Title: PC 40:4

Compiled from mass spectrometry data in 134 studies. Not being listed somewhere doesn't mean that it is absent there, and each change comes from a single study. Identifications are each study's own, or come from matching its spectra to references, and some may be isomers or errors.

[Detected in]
- blood plasma (Homo sapiens): 17 studies
- liver (Mus musculus): 12 studies
- blood serum (Homo sapiens): 11 studies
- blood plasma (Mus musculus): 6 studies
- blood serum (Mus musculus): 5 studies
- blood plasma (Rattus norvegicus): 5 studies
- skeletal muscle (Mus musculus): 4 studies
- cerebral cortex (Mus musculus): 4 studies
- brain (Mus musculus): 3 studies
- kidney (Mus musculus): 3 studies
- retina (Mus musculus): 3 studies
- sciatic nerve (Mus musculus): 3 studies
- blood serum (Rattus norvegicus): 3 studies
- Huh-7 Lok cells (Homo sapiens): 2 studies
- MIA PaCa-2 cells (Homo sapiens): 2 studies
- peritoneal macrophages (Mus musculus): 2 studies
- bone marrow-derived macrophages (Mus musculus): 2 studies
- basal ganglia (Mus musculus): 2 studies
- cerebellum (Mus musculus): 2 studies
- hippocampus (Mus musculus): 2 studies
- hypothalamus (Mus musculus): 2 studies
- medulla (Mus musculus): 2 studies
- midbrain (Mus musculus): 2 studies
- olfactory bulb (Mus musculus): 2 studies
- pons (Mus musculus): 2 studies
- thalamus (Mus musculus): 2 studies
- lung airways (Mus musculus): 2 studies
- lung (Mus musculus): 2 studies
- liver (Rattus norvegicus): 2 studies
- eggs (Aedes albopictus): 1 study
- leaf (Arabidopsis thaliana): 1 study
- root (Arabidopsis thaliana): 1 study
- blood plasma (Bos taurus): 1 study
- uterine flush (Bos taurus): 1 study
- follicular fluid (Bos taurus): 1 study
- blood serum (Bos taurus): 1 study
- duodenum (Canis lupus familiaris): 1 study
- ileum (Canis lupus familiaris): 1 study
- colon (Canis lupus familiaris): 1 study
- blood plasma (Canis lupus familiaris): 1 study
- skeletal muscle (Danio rerio): 1 study
- larva (Danio rerio): 1 study
- fruit (Fragaria x ananassa): 1 study
- whole body (Haemonchus contortus): 1 study
- HEK293 cells (Homo sapiens): 1 study
- subcutaneous adipose tissue (Homo sapiens): 1 study
- visceral adipose tissue (Homo sapiens): 1 study
- SKOV3IP1 cells (Homo sapiens): 1 study
- urine (Homo sapiens): 1 study
- bronchoalveolar lavage fluid (Homo sapiens): 1 study
- white adipose tissue (Homo sapiens): 1 study
- Huh7 cells (Homo sapiens): 1 study
- pancreatic cyst fluid (Homo sapiens): 1 study
- skeletal muscle (Homo sapiens): 1 study
- muscle (Homo sapiens): 1 study
- K562 cells (Homo sapiens): 1 study
- iPSC-derived cardiomyocytes (Homo sapiens): 1 study
- BT-549 cells (Homo sapiens): 1 study
- breast milk (Homo sapiens): 1 study
- liver (Homo sapiens): 1 study
- melanoma xenograft tumor (Homo sapiens with Mus musculus): 1 study
- esophagus (Homo sapiens): 1 study
- prostate (Homo sapiens): 1 study
- 22Rv1 cells (Homo sapiens): 1 study
- BE(1)N cells (Homo sapiens): 1 study
- BE(2) cells (Homo sapiens): 1 study
- CHLA-122 cells (Homo sapiens): 1 study
- CHLA-136 cells (Homo sapiens): 1 study
- CHLA-15 cells (Homo sapiens): 1 study
- CHLA-20 cells (Homo sapiens): 1 study
- COG-N-144 cells (Homo sapiens): 1 study
- COG-N-145 cells (Homo sapiens): 1 study
- induced pluripotent stem cells (Homo sapiens): 1 study
- pluripotent stem cells (Homo sapiens): 1 study
- definitive endoderm (Homo sapiens): 1 study
- anterior foregut endoderm (Homo sapiens): 1 study
- lung progenitor cells (Homo sapiens): 1 study
- hepatocytes (Homo sapiens): 1 study
- HCT116 cells (Homo sapiens): 1 study
- umbilical cord blood plasma (Homo sapiens): 1 study
- cord blood plasma (Homo sapiens): 1 study
- HOG cells (Homo sapiens): 1 study
- brain organoids (Homo sapiens): 1 study
- HepG2 cells (Homo sapiens): 1 study
- prostate cell lines (Homo sapiens): 1 study
- adipose stem cells (Homo sapiens): 1 study
- HEK293T cells (Homo sapiens): 1 study
- neutrophils (Homo sapiens): 1 study
- A375 cells (Homo sapiens): 1 study
- U2OS cells (Homo sapiens): 1 study
- feces (Homo sapiens): 1 study
- frontal cortex (Homo sapiens): 1 study
- blood (Homo sapiens): 1 study
- peritoneal fluid (Homo sapiens): 1 study
- foreskin fibroblasts (Homo sapiens with human cytomegalovirus): 1 study
- foreskin fibroblasts (Homo sapiens): 1 study
- foreskin fibroblasts (Homo sapiens with Human betaherpesvirus 5): 1 study
- umbilical vein endothelial cells (Homo sapiens): 1 study
- ARPE-19 cells (Homo sapiens): 1 study
- MRC-5 cells (Homo sapiens): 1 study
- MRC-9 cells (Homo sapiens): 1 study
- adipocyte spheroids (Homo sapiens): 1 study
- foreskin fibroblasts (Human betaherpesvirus 5): 1 study
- umbilical vein endothelial cells (Human betaherpesvirus 5): 1 study
- ARPE-19 cells (Human betaherpesvirus 5): 1 study
- MRC-5 cells (Human betaherpesvirus 5): 1 study
- MRC-9 cells (Human betaherpesvirus 5): 1 study
- leaf (Lactuca sativa): 1 study
- fruit (Malus domestica): 1 study
- adrenal gland (Mus musculus): 1 study
- brown adipose tissue (Mus musculus): 1 study
- ear skin (Mus musculus): 1 study
- eye (Mus musculus): 1 study
- small intestine (Mus musculus): 1 study
- testis (Mus musculus): 1 study
- cecal contents (Mus musculus): 1 study
- proximal small intestine (Mus musculus): 1 study
- distal small intestine (Mus musculus): 1 study
- gastric antrum (Mus musculus): 1 study
- gastric corpus (Mus musculus): 1 study
- dorsal root ganglion (Mus musculus): 1 study
- epididymal adipose tissue (Mus musculus): 1 study
- RAW264.7 cells (Mus musculus): 1 study
- entorhinal cortex (Mus musculus): 1 study
- primary visual cortex (Mus musculus): 1 study
- cortical neurons (Mus musculus): 1 study
- CH12 cells (Mus musculus): 1 study
- C2C12 cells (Mus musculus): 1 study
- blood serum (Mus musculus with Toxoplasma gondii): 1 study
- heart (Mus musculus): 1 study
- lung (Mus musculus with Mycobacterium tuberculosis): 1 study
- spinal cord (Mus musculus): 1 study
- CD8+ T cells (Mus musculus): 1 study
- mPDAC1 cells (Mus musculus): 1 study
- pancreatic tumor cancer cells (Mus musculus): 1 study
- pancreatic cancer cells (Mus musculus): 1 study
- feces (Mus musculus): 1 study
- leaf (Ocimum basilicum): 1 study
- blood serum (Oncorhynchus mykiss): 1 study
- supraspinatus muscle (Rattus norvegicus): 1 study
- distal colon (Rattus norvegicus): 1 study
- colon (Rattus norvegicus): 1 study
- intestinal neoplasm (Rattus norvegicus): 1 study
- hippocampus (Rattus norvegicus): 1 study
- gastrocnemius muscle (Rattus norvegicus): 1 study
- heart (Rattus norvegicus): 1 study
- kidney (Rattus norvegicus): 1 study
- lung (Rattus norvegicus): 1 study
- adult female worms (Schistosoma mansoni): 1 study

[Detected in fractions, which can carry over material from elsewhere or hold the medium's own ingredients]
- endometrial mesenchymal stem cells, culture medium (Homo sapiens): 1 study
- blood plasma, HDL (Homo sapiens): 1 study
- frontal cortex, extracellular vesicles (Homo sapiens): 1 study
- gastric antrum, isolated glands (Mus musculus): 1 study
- gastric corpus, isolated glands (Mus musculus): 1 study
- RAW264.7 cells, dense microsomes (Mus musculus): 1 study
- skeletal muscle, mitochondria (Mus musculus): 1 study

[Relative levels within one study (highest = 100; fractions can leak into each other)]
- Mus musculus: olfactory bulb 100, cerebellum 28, hippocampus 25, hypothalamus 12, down to basal ganglia 2
- Mus musculus: olfactory bulb 100, hypothalamus 83, basal ganglia 65, cerebral cortex 60, down to medulla 30

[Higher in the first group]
- high-fat diet vs low-fat control diet, before meal, in blood plasma of rats fed a high-fat diet vs blood plasma of rats fed a low-fat control diet: 1.5x (n=10)
- high-fat diet vs low-fat control diet, after meal, in blood plasma of rats fed a high-fat diet vs blood plasma of rats fed a low-fat control diet: 1.7x (n=10)
- Toxoplasma gondii infection (7 weeks) vs uninfected, in serum of adult male C57BL/6 mice: 2.2x (n=8)
- Toxoplasma gondii infection (9 weeks) vs uninfected, in serum of adult male C57BL/6 mice: 1.8x (n=8)
- esophageal adenocarcinoma vs healthy normal esophagus, in esophageal biopsy tissue from patients: 2.6x (n=10)
- outer layer of 3D spheroid vs 2D monolayer, in human HCT 116 colon carcinoma cells: 2.6x (n=4)
- high-fat diet for offspring vs control diet, mothers on control diet, in liver of adult male C57BL/6 mice: 1.8x (n=5)
- high-fat diet for mother and offspring vs control diet for both, in liver of adult male C57BL/6 mice: 2.2x (n=4)
- 12 weeks after Mycobacterium tuberculosis infection vs uninfected, in lung of adult female BALB/c mice: 1.6x (n=5)
- focal segmental glomerulosclerosis vs healthy, in human urine: 3.1x (n=9)
- 8 weeks of endurance training vs sedentary control, in white adipose tissue of adult male F344 rats: 1.8x (n=5)

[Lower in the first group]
- diabetic (type 1 diabetes) vs non-diabetic, in plasma of 36-week-old non-obese diabetic (NOD) mice: 1.7x (n=30)
- db/db diabetic vs db/m control, in blood plasma of mice: 1.9x (n=5)
- tetracosactide (25 weeks) vs before treatment, in blood plasma of fasted adult Beagle dogs in the tetracosactide study: 2.9x (n=6)
- after meal vs before meal, high-fat diet, in blood plasma of rats fed a high-fat diet: 1.7x (n=10)
- Fads2 knockout vs wild type, in brain of 8-10 week old male C57BL/6J mice: 2.1x (n=3)
- 3 months after delivery vs at delivery, in breast milk of lactating women: 2.4x (n=44)
- Fads2 knockout vs wild type, in brown adipose tissue of 8-10 week old male C57BL/6J mice: 4.7x (n=3)
- phosphoethanolamine (1 day) vs control medium, in activated OT-I CD8+ T cells from mice expanded in culture: 2.2x (n=5)
- phosphoethanolamine (3 days) vs control medium, in activated OT-I CD8+ T cells from mice expanded in culture: 2x (n=5)
- phosphoethanolamine (5 days) vs control medium, in activated OT-I CD8+ T cells from mice expanded in culture: 2.7x (n=5)
- fish oil vs control, in colon of rats: 2.5x (n=3)
- fish oil vs no fish oil, both with AOM, in colon of rats: 3.6x (n=3)
- fish oil vs no fish oil, without tumor, in distal colon of rats: 4.1x (n=3)
- fish oil vs no fish oil, with tumor, in distal colon of rats: 2.5x (n=3)
- Fads2 knockout vs wild type, in eye of 8-10 week old male C57BL/6J mice: 3x (n=3)
- fatty acid-enriched medium vs untreated, in cultured primary human hepatocytes: 1.9x (n=4)
- DHA vs vehicle control, in human HepG2 cells cultured in high-glucose DMEM with 10% fetal calf serum, bulk lipid extracts: 1.6x (n=3)
- IDH1 R132H vs empty vector, both with DMSO, in human HOG oligodendroglioma cells expressing IDH1 R132H vs human HOG oligodendroglioma cells expressing empty vector: 1.6x (n=8)
- Fads2 knockout vs wild type, in kidney of 8-10 week old male C57BL/6J mice: 4.7x (n=3)
- ethanol binge (5 g/kg, 9 h) vs saline, fat-1 mice on a high-fat diet, in liver of female fat-1 transgenic mice fed a high-fat diet: 1.6x (n=7)
- alpha-eleostearic acid (50 uM, 24 h) vs vehicle, in TIFM, in mouse pancreatic ductal adenocarcinoma mPDAC1 cells cultured in tumor interstitial fluid medium (TIFM): 1.6x (n=3)
- tung oil-BSA vs fatty acid-free BSA, cells in TIFM, in mouse mPDAC1 pancreatic cancer cells cultured in TIFM (tumor interstitial fluid medium): 1.7x (n=3)
- lipid-depleted vs lipid-replete serum, in RPMI, in KrasG12D; Trp53-null mouse pancreatic ductal adenocarcinoma cells (mPDAC1) cultured in RPMI-1640: 1.9x (n=3)
- high cholesterol/high fat diet vs normal diet, both wild type, in thioglycollate-elicited peritoneal macrophages of male mice: 2.1x (n=9)
- high cholesterol/high fat diet vs normal diet, both Ldlr knockout, in thioglycollate-elicited peritoneal macrophages of male mice: 1.8x (n=9)
- Fads2 knockout vs wild type, in skeletal muscle of 8-10 week old male C57BL/6J mice: 2.7x (n=3)
- Cre-positive (Myrf loss) vs Cre-negative, 12 weeks after tamoxifen, in spinal cord of Plp1-iCKO-Myrf mice: 1.6x (n=5)

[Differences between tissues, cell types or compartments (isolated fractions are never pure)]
- cerebellum vs cerebral cortex, both 16 weeks old, in Mus musculus: 2x lower (n=16)
- olfactory bulb vs cerebral cortex, in brain regions of 92-week-old wild-type C57BL/6N mice: 1.5x higher (n=15)